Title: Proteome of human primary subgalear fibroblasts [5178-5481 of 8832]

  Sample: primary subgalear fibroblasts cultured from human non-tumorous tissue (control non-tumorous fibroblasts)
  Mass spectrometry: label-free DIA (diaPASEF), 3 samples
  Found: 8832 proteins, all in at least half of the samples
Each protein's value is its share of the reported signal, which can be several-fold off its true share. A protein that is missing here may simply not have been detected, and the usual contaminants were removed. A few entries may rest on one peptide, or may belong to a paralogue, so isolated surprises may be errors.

5178. Ras-related protein Rab-33A (RAB33A) [Q14088]: 17 ppm
5179. Frataxin, mitochondrial (FXN) [Q16595]: 17 ppm
5180. Protein cholesin (CHLSN) [Q9BRJ6]: 17 ppm
5181. Latent-transforming growth factor beta-binding protein 2 (LTBP2) [Q14767]: 17 ppm
5182. Thioredoxin reductase-like selenoprotein T (SELENOT) [P62341]: 17 ppm
5183. Mesoderm induction early response protein 1 (MIER1) [Q8N108]: 17 ppm
5184. Interferon gamma receptor 1 (IFNGR1) [P15260]: 17 ppm
5185. NHS-like protein 1 (NHSL1) [Q5SYE7]: 17 ppm
5186. Dihydroorotate dehydrogenase (quinone), mitochondrial (DHODH) [Q02127]: 17 ppm
5187. GSK3B-interacting protein (GSKIP) [Q9P0R6]: 17 ppm
5188. RNA-binding protein 5 (RBM5) [P52756]: 17 ppm
5189. Inositol polyphosphate-4-phosphatase type I A (INPP4A) [Q96PE3]: 17 ppm
5190. Glycine cleavage system H protein, mitochondrial (GCSH) [P23434]: 17 ppm
5191. Collagen and calcium-binding EGF domain-containing protein 1 (CCBE1) [Q6UXH8]: 17 ppm
5192. Urokinase plasminogen activator surface receptor (PLAUR) [Q03405]: 17 ppm
5193. C2 domain-containing protein 2 (C2CD2) [Q9Y426]: 17 ppm
5194. 55 kDa erythrocyte membrane protein (MPP1) [Q00013]: 17 ppm
5195. 1-phosphatidylinositol 4,5-bisphosphate phosphodiesterase beta-4 (PLCB4) [Q15147]: 17 ppm
5196. Mitogen-activated protein kinase 7 (MAPK7) [Q13164]: 17 ppm
5197. Gephyrin (GPHN) [Q9NQX3]: 17 ppm
5198. Protein LTV1 homolog (LTV1) [Q96GA3]: 17 ppm
5199. 1-phosphatidylinositol 4,5-bisphosphate phosphodiesterase beta-1 (PLCB1) [Q9NQ66]: 17 ppm
5200. Transcription factor JunD (JUND) [P17535]: 17 ppm
5201. BolA-like protein 1 (BOLA1) [Q9Y3E2]: 17 ppm
5202. Interleukin-13 receptor subunit alpha-1 (IL13RA1) [P78552]: 16 ppm
5203. ATP-binding cassette sub-family A member 10 (ABCA10) [Q8WWZ4]: 16 ppm
5204. E3 ubiquitin-protein ligase MIB1 (MIB1) [Q86YT6]: 16 ppm
5205. Sterol regulatory element-binding protein cleavage-activating protein (SCAP) [Q12770]: 16 ppm
5206. Intraflagellar transport protein 74 homolog (IFT74) [Q96LB3]: 16 ppm
5207. Myelin basic protein (MBP) [P02686]: 16 ppm
5208. Protein CLN8 (CLN8) [Q9UBY8]: 16 ppm
5209. Origin recognition complex subunit 3 (ORC3) [Q9UBD5]: 16 ppm
5210. Exosome complex component RRP46 (EXOSC5) [Q9NQT4]: 16 ppm
5211. Tetraspanin-11 (TSPAN11) [A1L157]: 16 ppm
5212. Phosphoglucomutase-like protein 5 (PGM5) [Q15124]: 16 ppm
5213. Caspase-1 (CASP1) [P29466]: 16 ppm
5214. Cohesin subunit SA-1 (STAG1) [Q8WVM7]: 16 ppm
5215. E3 ubiquitin-protein ligase TRIM4 (TRIM4) [Q9C037]: 16 ppm
5216. Homocysteine-responsive endoplasmic reticulum-resident ubiquitin-like domain member 2 protein (HERPUD2) [Q9BSE4]: 16 ppm
5217. Peroxisomal biogenesis factor 3 (PEX3) [P56589]: 16 ppm
5218. Alpha-tubulin N-acetyltransferase 1 (ATAT1) [Q5SQI0]: 16 ppm
5219. Integrator complex subunit 1 (INTS1) [Q8N201]: 16 ppm
5220. Nucleolar protein 14 (NOP14) [P78316]: 16 ppm
5221. Centriole and centriolar satellite protein OFD1 (OFD1) [O75665]: 16 ppm
5222. NEDD4-binding protein 1 (N4BP1) [O75113]: 16 ppm
5223. Cytochrome c oxidase subunit 7A2-like, mitochondrial (COX7A2L) [O14548]: 16 ppm
5224. 3-hydroxyanthranilate 3,4-dioxygenase (HAAO) [P46952]: 16 ppm
5225. Microtubule-associated protein RP/EB family member 2 (MAPRE2) [Q15555]: 16 ppm
5226. DNA mismatch repair protein Msh6 (MSH6) [P52701]: 16 ppm
5227. Vang-like protein 1 (VANGL1) [Q8TAA9]: 16 ppm
5228. UDP-glucuronic acid decarboxylase 1 (UXS1) [Q8NBZ7]: 16 ppm
5229. Nucleoside diphosphate kinase, mitochondrial (NME4) [O00746]: 16 ppm
5230. Cytosolic 5'-nucleotidase 3A (NT5C3A) [Q9H0P0]: 16 ppm
5231. Small integral membrane protein 29 (SMIM29) [Q86T20]: 16 ppm
5232. DNA damage-regulated autophagy modulator protein 1 (DRAM1) [Q8N682]: 16 ppm
5233. Proteasome maturation protein (POMP) [Q9Y244]: 16 ppm
5234. Desmin (DES) [P17661]: 16 ppm
5235. U3 small nucleolar RNA-associated protein 14 homolog A (UTP14A) [Q9BVJ6]: 16 ppm
5236. Apoptotic protease-activating factor 1 (APAF1) [O14727]: 16 ppm
5237. Probable N-acetyltransferase 14 (NAT14) [Q8WUY8]: 16 ppm
5238. Insulin-like growth factor-binding protein 6 (IGFBP6) [P24592]: 16 ppm
5239. Zinc-regulated GTPase metalloprotein activator 1A (ZNG1A) [Q9BRT8]: 16 ppm
5240. Mitochondrial ribonuclease P catalytic subunit (PRORP) [O15091]: 16 ppm
5241. Insulin-like growth factor 1 receptor (IGF1R) [P08069]: 16 ppm
5242. A-kinase anchor protein 11 (AKAP11) [Q9UKA4]: 16 ppm
5243. RNA polymerase II subunit A C-terminal domain phosphatase (CTDP1) [Q9Y5B0]: 16 ppm
5244. Poly(ADP-ribose) glycohydrolase (PARG) [Q86W56]: 16 ppm
5245. 1-acyl-sn-glycerol-3-phosphate acyltransferase epsilon (AGPAT5) [Q9NUQ2]: 16 ppm
5246. Cingulin-like protein 1 (CGNL1) [Q0VF96]: 16 ppm
5247. Midkine (MDK) [P21741]: 16 ppm
5248. Serine/threonine-protein kinase Sgk3 (SGK3) [Q96BR1]: 16 ppm
5249. Divergent protein kinase domain 1A (DIPK1A) [Q5T7M9]: 16 ppm
5250. Late secretory pathway protein AVL9 homolog (AVL9) [Q8NBF6]: 16 ppm
5251. Coordinator of PRMT5 and differentiation stimulator (COPRS) [Q9NQ92]: 16 ppm
5252. TNFAIP3-interacting protein 2 (TNIP2) [Q8NFZ5]: 16 ppm
5253. Ribosomal RNA-processing protein 8 (RRP8) [O43159]: 16 ppm
5254. Protein FAM98C (FAM98C) [Q17RN3]: 16 ppm
5255. Malonyl-CoA-acyl carrier protein transacylase, mitochondrial (MCAT) [Q8IVS2]: 16 ppm
5256. Tumor necrosis factor receptor superfamily member 5 (CD40) [P25942]: 16 ppm
5257. Remodeling and spacing factor 1 (RSF1) [Q96T23]: 16 ppm
5258. Cardiotrophin-1 (CTF1) [Q16619]: 16 ppm
5259. Biorientation of chromosomes in cell division protein 1 (BOD1) [Q96IK1]: 16 ppm
5260. Iron-sulfur cluster assembly 2 homolog, mitochondrial (ISCA2) [Q86U28]: 16 ppm
5261. Beta/gamma crystallin domain-containing protein 1 (CRYBG1) [Q9Y4K1]: 16 ppm
5262. Collagen alpha-2(IV) chain (COL4A2) [P08572]: 16 ppm
5263. Chemokine-like factor (CKLF) [Q9UBR5]: 16 ppm
5264. Spectrin beta chain, erythrocytic (SPTB) [P11277]: 16 ppm
5265. Bromodomain-containing protein 8 (BRD8) [Q9H0E9]: 16 ppm
5266. FUN14 domain-containing protein 2 (FUNDC2) [Q9BWH2]: 16 ppm
5267. Syndecan-1 (SDC1) [P18827]: 16 ppm
5268. FGGY carbohydrate kinase domain-containing protein (FGGY) [Q96C11]: 16 ppm
5269. Protein MTSS 1 (MTSS1) [O43312]: 16 ppm
5270. Polyglutamine-binding protein 1 (PQBP1) [O60828]: 16 ppm
5271. BRCA2 and CDKN1A-interacting protein (BCCIP) [Q9P287]: 16 ppm
5272. Kinesin-like protein KIF23 (KIF23) [Q02241]: 16 ppm
5273. Deoxyribonuclease TATDN3 (TATDN3) [Q17R31]: 16 ppm
5274. Trafficking protein particle complex subunit 2 (TRAPPC2/TRAPPC2B) [P0DI81]: 16 ppm
5275. Probable ATP-dependent RNA helicase DDX10 (DDX10) [Q13206]: 16 ppm
5276. Segment polarity protein dishevelled homolog DVL-1 (DVL1) [O14640]: 16 ppm
5277. Hepatocyte growth factor receptor (MET) [P08581]: 16 ppm
5278. Transcriptional repressor p66-alpha (GATAD2A) [Q86YP4]: 16 ppm
5279. Ankyrin repeat domain-containing protein 13B (ANKRD13B) [Q86YJ7]: 16 ppm
5280. Testis-specific Y-encoded-like protein 5 (TSPYL5) [Q86VY4]: 16 ppm
5281. Proteasome activator complex subunit 4 (PSME4) [Q14997]: 16 ppm
5282. Fibulin-5 (FBLN5) [Q9UBX5]: 16 ppm
5283. Trafficking protein particle complex subunit 1 (TRAPPC1) [Q9Y5R8]: 16 ppm
5284. Very long chain fatty acid elongase 5 (ELOVL5) [Q9NYP7]: 16 ppm
5285. Spastin (SPAST) [Q9UBP0]: 16 ppm
5286. Translation factor GUF1, mitochondrial (GUF1) [Q8N442]: 16 ppm
5287. E3 ubiquitin-protein ligase KCMF1 (KCMF1) [Q9P0J7]: 16 ppm
5288. Molybdopterin synthase catalytic subunit (MOCS2) [O96007]: 16 ppm
5289. Ankyrin repeat domain-containing protein 50 (ANKRD50) [Q9ULJ7]: 16 ppm
5290. RWD domain-containing protein 1 (RWDD1) [Q9H446]: 16 ppm
5291. Methylmalonyl-CoA epimerase, mitochondrial (MCEE) [Q96PE7]: 16 ppm
5292. ATP-binding cassette sub-family C member 10 (ABCC10) [Q5T3U5]: 16 ppm
5293. Adenylate cyclase type 3 (ADCY3) [O60266]: 16 ppm
5294. Dual specificity mitogen-activated protein kinase kinase 6 (MAP2K6) [P52564]: 16 ppm
5295. (Lyso)-N-acylphosphatidylethanolamine lipase (ABHD4) [Q8TB40]: 16 ppm
5296. Small ribosomal subunit protein uS3m (MRPS24) [Q96EL2]: 16 ppm
5297. tRNA-splicing endonuclease subunit Sen15 (TSEN15) [Q8WW01]: 16 ppm
5298. Nucleolus and neural progenitor protein (NEPRO) [Q6NW34]: 16 ppm
5299. Copper homeostasis protein cutC homolog (CUTC) [Q9NTM9]: 16 ppm
5300. Trafficking protein particle complex subunit 10 (TRAPPC10) [P48553]: 16 ppm
5301. Cerebellar degeneration-related protein 2-like (CDR2L) [Q86X02]: 16 ppm
5302. Carboxypeptidase E (CPE) [P16870]: 16 ppm
5303. Death-associated protein kinase 3 (DAPK3) [O43293]: 16 ppm
5304. CCR4-NOT transcription complex subunit 7 (CNOT7) [Q9UIV1]: 16 ppm
5305. Rab proteins geranylgeranyltransferase component A 1 (CHM) [P24386]: 16 ppm
5306. Sterile alpha motif domain-containing protein 9-like (SAMD9L) [Q8IVG5]: 16 ppm
5307. Phospholipid-transporting ATPase VD (ATP10D) [Q9P241]: 16 ppm
5308. Guanine nucleotide-binding protein-like 3-like protein (GNL3L) [Q9NVN8]: 16 ppm
5309. Sorting nexin-30 (SNX30) [Q5VWJ9]: 16 ppm
5310. Crooked neck-like protein 1 (CRNKL1) [Q9BZJ0]: 16 ppm
5311. Tyrosine-protein phosphatase non-receptor type 13 (PTPN13) [Q12923]: 16 ppm
5312. Multiple PDZ domain protein (MPDZ) [O75970]: 16 ppm
5313. General transcription and DNA repair factor IIH helicase/translocase subunit XPB (ERCC3) [P19447]: 16 ppm
5314. B-cell CLL/lymphoma 9-like protein (BCL9L) [Q86UU0]: 16 ppm
5315. N-acetyltaurine hydrolase (PTER) [Q96BW5]: 16 ppm
5316. Cilia- and flagella-associated protein 410 (CFAP410) [O43822]: 16 ppm
5317. Mannosyl-oligosaccharide 1,2-alpha-mannosidase IB (MAN1A2) [O60476]: 16 ppm
5318. SWI/SNF-related matrix-associated actin-dependent regulator of chromatin subfamily A member 2 (SMARCA2) [P51531]: 16 ppm
5319. Phosphatidylinositol-3-phosphate phosphatase MTMR1 (MTMR1) [Q13613]: 16 ppm
5320. Carboxy-terminal domain RNA polymerase II polypeptide A small phosphatase 2 (CTDSP2) [O14595]: 16 ppm
5321. SWI/SNF-related matrix-associated actin-dependent regulator of chromatin subfamily D member 3 (SMARCD3) [Q6STE5]: 16 ppm
5322. Pre-rRNA-processing protein TSR2 homolog (TSR2) [Q969E8]: 16 ppm
5323. Tetratricopeptide repeat protein 39B (TTC39B) [Q5VTQ0]: 16 ppm
5324. Homeobox protein cut-like 2 (CUX2) [O14529]: 16 ppm
5325. Zinc finger C2HC domain-containing protein 1A (ZC2HC1A) [Q96GY0]: 16 ppm
5326. Probable proline--tRNA ligase, mitochondrial (PARS2) [Q7L3T8]: 16 ppm
5327. Xaa-Arg dipeptidase (PM20D2) [Q8IYS1]: 16 ppm, found in 2 of 3
5328. Probable ATP-dependent RNA helicase DDX60 (DDX60) [Q8IY21]: 16 ppm
5329. Neuroserpin (SERPINI1) [Q99574]: 16 ppm
5330. E3 ubiquitin-protein ligase UBR3 (UBR3) [Q6ZT12]: 16 ppm
5331. Phospholipid-transporting ATPase IH (ATP11A) [P98196]: 16 ppm
5332. A disintegrin and metalloproteinase with thrombospondin motifs 1 (ADAMTS1) [Q9UHI8]: 16 ppm
5333. Protein PRRC2B (PRRC2B) [Q5JSZ5]: 16 ppm
5334. ER membrane protein complex subunit 8 (EMC8) [O43402]: 16 ppm
5335. Phosphorylated adapter RNA export protein (PHAX) [Q9H814]: 16 ppm
5336. Lon protease homolog 2, peroxisomal (LONP2) [Q86WA8]: 16 ppm
5337. Serine palmitoyltransferase 3 (SPTLC3) [Q9NUV7]: 16 ppm
5338. Activin receptor type-1 (ACVR1) [Q04771]: 16 ppm
5339. Probable E3 ubiquitin-protein ligase IRF2BPL (IRF2BPL) [Q9H1B7]: 16 ppm
5340. E1A-binding protein p400 (EP400) [Q96L91]: 16 ppm
5341. Coiled-coil domain-containing protein 9 (CCDC9) [Q9Y3X0]: 16 ppm
5342. Tetratricopeptide repeat protein 21B (TTC21B) [Q7Z4L5]: 16 ppm
5343. Ubiquitin carboxyl-terminal hydrolase 34 (USP34) [Q70CQ2]: 16 ppm
5344. Ribosomal protein S6 kinase beta-1 (RPS6KB1) [P23443]: 16 ppm
5345. WD repeat-containing protein 41 (WDR41) [Q9HAD4]: 16 ppm
5346. Protein YAE1 homolog (YAE1) [Q9NRH1]: 16 ppm
5347. 2'-5'-oligoadenylate synthase 2 (OAS2) [P29728]: 16 ppm
5348. Protein TMED8 (TMED8) [Q6PL24]: 16 ppm
5349. Sugar transporter SWEET1 (SLC50A1) [Q9BRV3]: 16 ppm
5350. GA-binding protein alpha chain (GABPA) [Q06546]: 16 ppm
5351. Cyclic GMP-AMP synthase (CGAS) [Q8N884]: 16 ppm
5352. Mitochondrial outer membrane protein SLC25A46 (SLC25A46) [Q96AG3]: 15 ppm
5353. Cilia- and flagella-associated protein 54 (CFAP54) [Q96N23]: 15 ppm, found in 2 of 3
5354. RNA-binding protein PNO1 (PNO1) [Q9NRX1]: 15 ppm
5355. DNA-directed RNA polymerase II subunit RPB7 (POLR2G) [P62487]: 15 ppm
5356. Casein kinase I isoform delta (CSNK1D) [P48730]: 15 ppm
5357. Protein mono-ADP-ribosyltransferase PARP12 (PARP12) [Q9H0J9]: 15 ppm
5358. AP-5 complex subunit beta-1 (AP5B1) [Q2VPB7]: 15 ppm
5359. DNA topoisomerase 3-beta-1 (TOP3B) [O95985]: 15 ppm
5360. TRAF-type zinc finger domain-containing protein 1 (TRAFD1) [O14545]: 15 ppm
5361. E3 ubiquitin-protein ligase MGRN1 (MGRN1) [O60291]: 15 ppm
5362. RNA exonuclease 4 (REXO4) [Q9GZR2]: 15 ppm
5363. ATP-dependent RNA helicase DDX51 (DDX51) [Q8N8A6]: 15 ppm
5364. Transmembrane protein 131 (TMEM131) [Q92545]: 15 ppm
5365. Ubiquitin carboxyl-terminal hydrolase MINDY-2 (MINDY2) [Q8NBR6]: 15 ppm
5366. Cytochrome c oxidase assembly factor 7 (COA7) [Q96BR5]: 15 ppm
5367. TRAF family member-associated NF-kappa-B activator (TANK) [Q92844]: 15 ppm
5368. Adenylate kinase isoenzyme 6 (AK6) [Q9Y3D8]: 15 ppm
5369. N-alpha-acetyltransferase 20 (NAA20) [P61599]: 15 ppm
5370. RNA-binding protein Nova-1 (NOVA1) [P51513]: 15 ppm
5371. F-box only protein 44 (FBXO44) [Q9H4M3]: 15 ppm
5372. Autophagy-related protein 2 homolog A (ATG2A) [Q2TAZ0]: 15 ppm
5373. Synaptotagmin-like protein 4 (SYTL4) [Q96C24]: 15 ppm
5374. YTH domain-containing family protein 1 (YTHDF1) [Q9BYJ9]: 15 ppm
5375. Tyrosine-protein phosphatase non-receptor type 21 (PTPN21) [Q16825]: 15 ppm
5376. Signal peptidase complex catalytic subunit SEC11C (SEC11C) [Q9BY50]: 15 ppm
5377. Pre-mRNA-splicing factor ISY1 homolog (ISY1) [Q9ULR0]: 15 ppm
5378. Threonine synthase-like 1 (THNSL1) [Q8IYQ7]: 15 ppm
5379. BRI3-binding protein (BRI3BP) [Q8WY22]: 15 ppm
5380. La-related protein 1B (LARP1B) [Q659C4]: 15 ppm
5381. PHD finger protein 1 (PHF1) [O43189]: 15 ppm
5382. Ribosomal protein S6 kinase beta-2 (RPS6KB2) [Q9UBS0]: 15 ppm
5383. Volume-regulated anion channel subunit LRRC8C (LRRC8C) [Q8TDW0]: 15 ppm
5384. Ephrin type-A receptor 2 (EPHA2) [P29317]: 15 ppm
5385. Golgi apparatus membrane protein TVP23 homolog B (TVP23B) [Q9NYZ1]: 15 ppm
5386. Ras association domain-containing protein 8 (RASSF8) [Q8NHQ8]: 15 ppm
5387. WD repeat domain phosphoinositide-interacting protein 3 (WDR45B) [Q5MNZ6]: 15 ppm
5388. Condensin complex subunit 1 (NCAPD2) [Q15021]: 15 ppm
5389. Integrator complex subunit 5 (INTS5) [Q6P9B9]: 15 ppm
5390. Mitochondrial ribosome-associated GTPase 1 (MTG1) [Q9BT17]: 15 ppm
5391. Ubiquitin-like protein 3 (UBL3) [O95164]: 15 ppm
5392. Dolichyl-diphosphooligosaccharide--protein glycosyltransferase subunit TUSC3 (TUSC3) [Q13454]: 15 ppm
5393. Serine/threonine-protein kinase D2 (PRKD2) [Q9BZL6]: 15 ppm
5394. Mitochondrial inner membrane protein OXA1L (OXA1L) [Q15070]: 15 ppm
5395. Protein CREG1 (CREG1) [O75629]: 15 ppm
5396. E3 ubiquitin-protein ligase XIAP (XIAP) [P98170]: 15 ppm
5397. Tudor-interacting repair regulator protein (NUDT16L1) [Q9BRJ7]: 15 ppm
5398. Thioredoxin-interacting protein (TXNIP) [Q9H3M7]: 15 ppm
5399. Threonylcarbamoyl-AMP synthase (YRDC) [Q86U90]: 15 ppm
5400. Small VCP/p97-interacting protein (SVIP) [Q8NHG7]: 15 ppm
5401. TRPM8 channel-associated factor 1 (TCAF1) [Q9Y4C2]: 15 ppm
5402. Divergent protein kinase domain 2A (DIPK2A) [Q8NDZ4]: 15 ppm
5403. Acyl-coenzyme A thioesterase THEM4 (THEM4) [Q5T1C6]: 15 ppm
5404. Sodium- and chloride-dependent glycine transporter 1 (SLC6A9) [P48067]: 15 ppm
5405. ER membrane protein complex subunit 5 (MMGT1) [Q8N4V1]: 15 ppm
5406. Nuclear cap-binding protein subunit 2 (NCBP2) [P52298]: 15 ppm
5407. PTB domain-containing engulfment adapter protein 1 (GULP1) [Q9UBP9]: 15 ppm
5408. von Hippel-Lindau disease tumor suppressor (VHL) [P40337]: 15 ppm
5409. DnaJ homolog subfamily B member 14 (DNAJB14) [Q8TBM8]: 15 ppm
5410. FAST kinase domain-containing protein 5, mitochondrial (FASTKD5) [Q7L8L6]: 15 ppm
5411. Transcription elongation factor A protein 3 (TCEA3) [O75764]: 15 ppm
5412. ER membrane protein complex subunit 9 (EMC9) [Q9Y3B6]: 15 ppm
5413. Glioma pathogenesis-related protein 1 (GLIPR1) [P48060]: 15 ppm
5414. Small ribosomal subunit protein mS33 (MRPS33) [Q9Y291]: 15 ppm
5415. 3'-5' exoribonuclease HELZ2 (HELZ2) [Q9BYK8]: 15 ppm
5416. Mitochondrial adenyl nucleotide antiporter SLC25A25 (SLC25A25) [Q6KCM7]: 15 ppm
5417. Mechanosensitive cation channel TMEM63B (TMEM63B) [Q5T3F8]: 15 ppm
5418. Pseudouridylate synthase TRUB1 (TRUB1) [Q8WWH5]: 15 ppm
5419. MAX gene-associated protein (MGA) [Q8IWI9]: 15 ppm
5420. WD repeat, SAM and U-box domain-containing protein 1 (WDSUB1) [Q8N9V3]: 15 ppm
5421. Lysosomal proton-coupled steroid conjugate and bile acid symporter SLC46A3 (SLC46A3) [Q7Z3Q1]: 15 ppm
5422. General transcription factor 3C polypeptide 1 (GTF3C1) [Q12789]: 15 ppm
5423. Glycerol-3-phosphate acyltransferase 4 (GPAT4) [Q86UL3]: 15 ppm
5424. Zinc finger protein-like 1 (ZFPL1) [O95159]: 15 ppm
5425. WD repeat-containing protein 20 (WDR20) [Q8TBZ3]: 15 ppm
5426. Cobalamin trafficking protein CblD (MMADHC) [Q9H3L0]: 15 ppm
5427. Thioredoxin-like protein 4A (TXNL4A) [P83876]: 15 ppm
5428. Mitochondrial adenyl nucleotide antiporter SLC25A23 (SLC25A23) [Q9BV35]: 15 ppm
5429. Transketolase-like protein 2 (TKTL2) [Q9H0I9]: 15 ppm
5430. Rab-like protein 2A (RABL2A/RABL2B) [Q9UBK7]: 15 ppm
5431. Anaphase-promoting complex subunit 4 (ANAPC4) [Q9UJX5]: 15 ppm
5432. Glutathione S-transferase A4 (GSTA4) [O15217]: 15 ppm
5433. Glutamine-dependent NAD(+) synthetase (NADSYN1) [Q6IA69]: 15 ppm
5434. Cilia- and flagella-associated protein 74 (CFAP74) [Q9C0B2]: 15 ppm, found in 2 of 3
5435. Mediator of RNA polymerase II transcription subunit 27 (MED27) [Q6P2C8]: 15 ppm
5436. tRNA (guanine-N(7)-)-methyltransferase non-catalytic subunit WDR4 (WDR4) [P57081]: 15 ppm
5437. Protein FAM118B (FAM118B) [Q9BPY3]: 15 ppm
5438. Iron-responsive element-binding protein 2 (IREB2) [P48200]: 15 ppm
5439. Cysteine-rich motor neuron 1 protein (CRIM1) [Q9NZV1]: 15 ppm
5440. WD repeat and FYVE domain-containing protein 2 (WDFY2) [Q96P53]: 15 ppm
5441. Caspase-6 (CASP6) [P55212]: 15 ppm
5442. Sorting nexin-15 (SNX15) [Q9NRS6]: 15 ppm
5443. Condensin complex subunit 2 (NCAPH) [Q15003]: 15 ppm
5444. E3 ubiquitin-protein ligase RBBP6 (RBBP6) [Q7Z6E9]: 15 ppm
5445. Transmembrane protein 222 (TMEM222) [Q9H0R3]: 15 ppm
5446. Synaptojanin-1 (SYNJ1) [O43426]: 15 ppm
5447. Protein shisa-4 (SHISA4) [Q96DD7]: 15 ppm
5448. Endoribonuclease Dicer (DICER1) [Q9UPY3]: 15 ppm
5449. 1-acylglycerol-3-phosphate O-acyltransferase ABHD5 (ABHD5) [Q8WTS1]: 15 ppm
5450. EKC/KEOPS complex subunit GON7 (GON7) [Q9BXV9]: 15 ppm
5451. Zinc finger matrin-type protein 2 (ZMAT2) [Q96NC0]: 15 ppm
5452. CCN family member 3 (CCN3) [P48745]: 15 ppm
5453. Eukaryotic translation initiation factor 5A-2 (EIF5A2) [Q9GZV4]: 15 ppm
5454. Equilibrative nucleobase transporter 1 (SLC43A3) [Q8NBI5]: 15 ppm
5455. Perilipin-2 (PLIN2) [Q99541]: 15 ppm
5456. Dual specificity tyrosine-phosphorylation-regulated kinase 1A (DYRK1A) [Q13627]: 15 ppm
5457. Secreted frizzled-related protein 2 (SFRP2) [Q96HF1]: 15 ppm
5458. Structural maintenance of chromosomes protein 2 (SMC2) [O95347]: 15 ppm
5459. Solute carrier family 2, facilitated glucose transporter member 10 (SLC2A10) [O95528]: 15 ppm
5460. Mediator of RNA polymerase II transcription subunit 20 (MED20) [Q9H944]: 15 ppm
5461. GPN-loop GTPase 2 (GPN2) [Q9H9Y4]: 15 ppm
5462. rRNA methyltransferase 3, mitochondrial (MRM3) [Q9HC36]: 15 ppm
5463. Scavenger receptor class F member 2 (SCARF2) [Q96GP6]: 15 ppm
5464. Putative Polycomb group protein ASXL2 (ASXL2) [Q76L83]: 15 ppm
5465. Syntaxin-17 (STX17) [P56962]: 15 ppm
5466. Inhibitor of Bruton tyrosine kinase (IBTK) [Q9P2D0]: 15 ppm
5467. N(6)-adenosine-methyltransferase catalytic subunit METTL3 (METTL3) [Q86U44]: 15 ppm
5468. Diacylglycerol kinase zeta (DGKZ) [Q13574]: 15 ppm
5469. H/ACA ribonucleoprotein complex non-core subunit NAF1 (NAF1) [Q96HR8]: 15 ppm
5470. Roundabout homolog 1 (ROBO1) [Q9Y6N7]: 15 ppm
5471. DnaJ homolog subfamily C member 21 (DNAJC21) [Q5F1R6]: 15 ppm
5472. Nucleolar protein 16 (NOP16) [Q9Y3C1]: 15 ppm
5473. Terminal uridylyltransferase 7 (TUT7) [Q5VYS8]: 15 ppm
5474. HLA class I histocompatibility antigen, alpha chain E (HLA-E) [P13747]: 15 ppm
5475. Neutral amino acid transporter 9 (SLC38A9) [Q8NBW4]: 15 ppm
5476. Small ribosomal subunit protein uS12m (MRPS12) [O15235]: 15 ppm
5477. Haloacid dehalogenase-like hydrolase domain-containing protein 3 (HDHD3) [Q9BSH5]: 15 ppm
5478. Mini-chromosome maintenance complex-binding protein (MCMBP) [Q9BTE3]: 15 ppm
5479. Calcipressin-1 (RCAN1) [P53805]: 15 ppm
5480. E3 ubiquitin-protein ligase HERC2 (HERC2) [O95714]: 15 ppm
5481. Olfactomedin-like protein 1 (OLFML1) [Q6UWY5]: 15 ppm